== Pseudomonas aeruginosa PA0942 – Probable transcriptional regulator ==

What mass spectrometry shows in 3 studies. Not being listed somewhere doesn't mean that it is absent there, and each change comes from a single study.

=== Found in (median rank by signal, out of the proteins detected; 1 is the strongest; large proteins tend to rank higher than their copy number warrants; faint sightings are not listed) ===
- cultured cells: no. 2700 of 4100 (1 study)

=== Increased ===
- 10 µM D3 vs DMSO — Pseudomonas aeruginosa PAO1 cells — 2.3x (n=4)

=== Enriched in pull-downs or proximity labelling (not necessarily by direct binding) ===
- heme probe IW02 vs DMSO — probe-labelled, biotin-enriched proteins from Pseudomonas aeruginosa PAO1 cells — 3x (n=4)
- heme probe IW28 vs DMSO — probe-labelled, biotin-enriched proteins from Pseudomonas aeruginosa PAO1 cells — 2.7x (n=4)